## 2-Methylserine

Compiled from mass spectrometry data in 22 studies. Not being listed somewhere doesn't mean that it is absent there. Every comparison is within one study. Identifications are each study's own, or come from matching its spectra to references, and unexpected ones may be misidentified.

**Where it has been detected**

- blood plasma (Homo sapiens): 6 studies
- feces (Homo sapiens): 2 studies
- urine (Homo sapiens): 2 studies
- liver (Mus musculus): 2 studies
- latex (Hevea brasiliensis): 1 study
- liver (Homo sapiens): 1 study
- T cells (Homo sapiens): 1 study
- IMR-90 cells (Homo sapiens): 1 study
- blood plasma (Mus musculus): 1 study
- colon mucosa (Mus musculus): 1 study
- hippocampus (Rattus norvegicus): 1 study
- blood plasma (Rattus norvegicus): 1 study
- cultured cells (Staphylococcus aureus): 1 study
- feces (microbial community with Homo sapiens): 1 study

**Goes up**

- VISA mutant 2 vs parent strain MM66, in cells of Staphylococcus aureus hVISA strain MM66: 2.5x (n=3)
- VISA mutant 3 vs parent strain MM66, in cells of Staphylococcus aureus hVISA strain MM66: 3.7x (n=3)

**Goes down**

- week 2 vs week 1 after diagnosis, in stool of people with primary Clostridioides difficile infection: 2.4x (n=46)
- week 4 vs week 1 after diagnosis, in stool of people with primary Clostridioides difficile infection: 3.4x (n=36)